Pign – GPI ethanolamine phosphate transferase 1 in Rattus norvegicus

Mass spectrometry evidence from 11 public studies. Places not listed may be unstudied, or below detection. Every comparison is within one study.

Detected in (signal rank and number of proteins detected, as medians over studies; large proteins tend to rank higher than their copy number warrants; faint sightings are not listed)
* INS-1E cells	rank 3200 of 10000 (1 study)
* kidney	rank 3000 of 7600 (2 studies, 2600 to 3400)
* liver	rank 2200 of 3900 (4 studies, 2000 to 2300)
* glomerulus	rank 3600 of 6200 (1 study)
* atrial cardiomyocytes	rank 3000 of 4400 (1 study)
* kidney tubules	rank 3700 of 5900 (1 study)

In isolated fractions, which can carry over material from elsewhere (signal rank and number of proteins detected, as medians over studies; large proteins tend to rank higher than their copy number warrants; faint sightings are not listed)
* liver, microsomes	rank 1300 of 5400 (1 study)
* INS-1E cells, membranes	rank 1800 of 9300 (1 study)

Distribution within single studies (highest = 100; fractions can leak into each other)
* fractions of INS-1E cells: membranes 100, whole 46, nucleus 29

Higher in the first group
* liver of adult female Wistar rats | pregnancy (day 18 of gestation) vs non-pregnant | 1.7× (n=7)

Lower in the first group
* membrane-enriched fraction of rat L6 myoblast cell line differentiated into myotubes | 7-day myotubes vs undifferentiated myoblasts | 1.3× (n=3)

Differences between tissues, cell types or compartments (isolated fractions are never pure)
* Rattus norvegicus INS-1E cells | membrane fraction vs total lysate | 1.7× higher (n=3)
* Rattus norvegicus INS-1E cells | nucleus vs total lysate | 1.7× lower (n=3)